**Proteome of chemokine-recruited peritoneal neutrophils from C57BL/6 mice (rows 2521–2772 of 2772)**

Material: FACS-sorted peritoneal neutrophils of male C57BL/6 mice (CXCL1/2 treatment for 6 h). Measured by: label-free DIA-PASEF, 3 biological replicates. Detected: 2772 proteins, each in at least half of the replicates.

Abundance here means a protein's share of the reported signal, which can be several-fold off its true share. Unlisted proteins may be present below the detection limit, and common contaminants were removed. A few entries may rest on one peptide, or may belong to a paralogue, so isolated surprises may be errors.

gene_name,amount (ppm),seen_in
Atrx,26,3/3
Msl3,26,3/3
Exosc3,26,2/3
Foxk1,26,3/3
Ankrd28,26,3/3
Mroh1,26,2/3
Pls1,26,2/3
Hexim1,26,3/3
Txnip,26,2/3
Lpgat1,26,2/3
Banf1,26,3/3
Ptgr2,26,2/3
Psmb7,26,3/3
Npm3,26,3/3
Uqcr10,26,3/3
Bloc1s3,26,3/3
Wdr7,26,3/3
Ptgis,26,3/3
Gfi1,26,3/3
Camk1,25,2/3
Dynlt4,25,2/3
Morf4l1,25,3/3
Rpa3,25,2/3
H2ax,25,2/3
Sypl1,25,3/3
Vps11,25,2/3
Pafah2,25,3/3
Fam114a1,25,3/3
Heatr6,24,3/3
Zbtb7b,24,3/3
Plac8,24,2/3
Ndufa5,24,3/3
Ppil1,24,2/3
Smg5,24,3/3
Rbm47,24,2/3
Gimap4,24,2/3
Ctr9,24,3/3
Igtp,24,3/3
Thy1,24,2/3
Ncapd2,24,3/3
Mtmr6,24,3/3
Dap3,24,2/3
Gbp3,24,3/3
Lancl1,24,2/3
Relch,24,2/3
Gosr2,24,3/3
Ntpcr,23,2/3
Htt,23,3/3
Golga5,23,2/3
Fyn,23,2/3
Mff,23,3/3
Prl2c2/Prl2c3/Prl2c5,23,2/3
Nsd3,23,2/3
Rnmt,23,2/3
Nisch,23,3/3
Hat1,23,2/3
Clec5a,23,2/3
Heatr5b,23,3/3
Maz,23,3/3
Sytl1,23,2/3
Rps15,23,3/3
Znf740,23,2/3
Dap,23,3/3
Pmpcb,22,2/3
Pdxk,22,3/3
Cnnm4,22,2/3
Trappc10,22,3/3
Ufsp2,22,2/3
Cryzl1,22,2/3
Mtor,22,2/3
Rnf149,22,2/3
Cd180,22,3/3
Vps37b,22,2/3
Tmc5,22,2/3
Postn,22,2/3
Sec16a,22,3/3
Psmb9,22,2/3
Hdc,22,2/3
Dhx38,21,2/3
Usp19,21,3/3
Tax1bp3,21,2/3
Scrn2,21,3/3
Mark3,21,3/3
Jpt2,21,2/3
Dcaf7,21,2/3
Tax1bp1,21,3/3
Lyst,21,3/3
Itgb3,21,3/3
Kbtbd7,21,3/3
Pld1,21,3/3
Suz12,21,3/3
Dnah2,20,2/3
Luc7l,20,2/3
Kiaa2013,20,3/3
Apool,20,2/3
Lrrc40,20,2/3
Virma,20,3/3
Rbpms,20,3/3
Lemd2,20,2/3
Cdk6,20,3/3
Odr4,20,2/3
Macrod1,20,3/3
Rreb1,20,3/3
Agfg2,20,2/3
Trappc1,20,2/3
Ctdp1,20,2/3
Cst3,20,2/3
Rraga,19,3/3
Ikbkb,19,3/3
Lpcat4,19,2/3
Ap1s2,19,2/3
Slc35c1,19,2/3
Man2c1,19,3/3
Rwdd1,19,2/3
Xab2,19,2/3
Gpaa1,19,2/3
Sympk,19,2/3
Mix23,19,2/3
Sgf29,19,3/3
Map3k7,19,2/3
Snrpc,19,2/3
Atp6ap2,18,2/3
Reep3,18,2/3
Zfp180,18,2/3
Pip4k2b,18,3/3
Ints7,18,2/3
Dhrs7b,18,2/3
Cxcl12,18,2/3
Tubgcp3,18,2/3
Vps41,18,3/3
Cbx1,18,2/3
Timm23,18,3/3
Anapc5,18,3/3
Tor4a,18,3/3
Spg21,18,2/3
Ormdl2,18,3/3
Mapkap1,18,3/3
Ap5z1,18,3/3
Pyhin1,18,3/3
Armc3,18,2/3
Prkg1,18,2/3
Lpcat3,17,2/3
Zfand2b,17,2/3
Ascc3,17,2/3
Osgep,17,2/3
Tbk1,17,3/3
Tpst2,17,3/3
Arb2a,17,3/3
Cxxc1,17,2/3
Ndufb5,17,3/3
Nup35,17,2/3
Yipf5,17,2/3
Pdpr,17,3/3
Mpi,17,3/3
Tiprl,16,3/3
Kif21b,16,3/3
Snf8,16,3/3
Dpy30,16,2/3
Runx2,16,3/3
Cpsf3,16,2/3
Gid8,16,2/3
Tor1a,16,2/3
Pi4kb,16,3/3
Cdk5rap3,15,2/3
Gpcpd1,15,2/3
Cyb5b,15,2/3
Vps37c,15,2/3
Rad51c,15,2/3
Sephs2,15,3/3
Nxf1,15,2/3
Kif3a,15,2/3
Txndc12,15,2/3
Dcakd,14,2/3
Mrpl47,14,2/3
Armc10,14,2/3
Gnl1,14,2/3
Scyl1,14,2/3
Os9,14,2/3
Emc3,14,2/3
Khnyn,14,3/3
Cnot10,14,3/3
Etv6,14,2/3
Abhd5,14,2/3
Pglyrp2,13,3/3
Pten,13,2/3
Iscu,13,2/3
Golga3,13,3/3
Rab11fip5,13,3/3
Emc8,13,3/3
Traf3ip3,13,2/3
Cfdp1,13,3/3
Wbp11,13,3/3
Lrrc41,13,3/3
Mlx,12,2/3
Wdr81,12,3/3
Trappc13,12,3/3
Tmem165,12,2/3
Coasy,12,3/3
Psmg3,12,3/3
Myrfl,12,2/3
Manba,12,2/3
Mboat7,12,3/3
Dnajc10,12,2/3
Ipo9,12,2/3
Adap1,11,3/3
Sco1,11,3/3
Sipa1,11,2/3
Micu2,11,2/3
Acss2,11,2/3
Rbpj,11,2/3
Rnf115,11,3/3
Wdr12,10,2/3
Wdr77,10,3/3
Cers6,10,3/3
Orc3,10,2/3
Mrpl9,10,2/3
Cwf19l1,10,3/3
Tor2a,10,3/3
Fbxo3,9.6,2/3
Orc4,9.6,2/3
Elmo2,9.6,2/3
Trappc8,9.5,2/3
Atp2a1,9.4,2/3
Mrpl11,9.2,2/3
Rbm7,9.2,3/3
Cox15,8.6,3/3
Zfp384,8.5,2/3
Dgkz,8.4,3/3
Kmt2a,8.4,3/3
Parp10,8.2,2/3
Caap1,8.1,2/3
Gpat3,8.1,2/3
Ncor2,8.1,2/3
Cnep1r1,8,2/3
Arhgef18,7.9,2/3
Vps54,7.9,2/3
Dennd4c,7.8,2/3
Ublcp1,7.4,2/3
Fxyd5,7.2,3/3
Mrps9,6.9,2/3
Tmem120a,6.8,2/3
Tpk1,6.8,2/3
Cytip,6.7,3/3
Septin11,5.7,2/3
Nubp2,5.3,2/3
Tfdp1,5.3,2/3
Sec62,5.3,2/3
Mycbp,4.4,2/3
Commd5,3.2,3/3
Slc12a6,3.2,2/3
Chchd5,3.1,2/3
Helz2,3.1,2/3